## Mus musculus Colec10, Collectin-10

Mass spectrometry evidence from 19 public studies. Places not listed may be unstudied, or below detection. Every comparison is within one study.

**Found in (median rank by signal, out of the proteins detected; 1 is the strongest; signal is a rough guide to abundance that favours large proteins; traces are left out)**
* bone marrow stromal cells | #110 of 800 (1 study)
* kidney glomerulus | #880 of 8800 (1 study)
* blood myeloid cells | #750 of 6000 (1 study)
* blood plasma | #370 of 900 (8 studies, middle half 320 to 460)
* blood serum | #660 of 950 (2 studies, 580 to 730)
* synovial fluid | #1300 of 2000 (1 study)
* calvaria | #2800 of 4600 (1 study)
* liver | #3700 of 6300 (2 studies, 1600 to 5900)
* cultured microglia | #4600 of 7000 (1 study)

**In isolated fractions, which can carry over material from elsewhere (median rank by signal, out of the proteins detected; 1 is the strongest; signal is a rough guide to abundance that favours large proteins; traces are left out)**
* Melan-A cells, extracellular vesicles | #190 of 830 (1 study)

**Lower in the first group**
* 5 days after Trypanosoma brucei brucei infection vs before infection, in control Black mice, in blood plasma of C57BL/6 (Black) mice: 14× (n=4)
* 5 days after Trypanosoma brucei brucei infection vs before infection, in haptoglobin-knockout mice, in blood plasma of haptoglobin-knockout mice: 12× (n=4)
* 12 days after Trypanosoma brucei brucei infection vs before infection, in haptoglobin-knockout mice, in blood plasma of haptoglobin-knockout mice: 1.7× (n=3)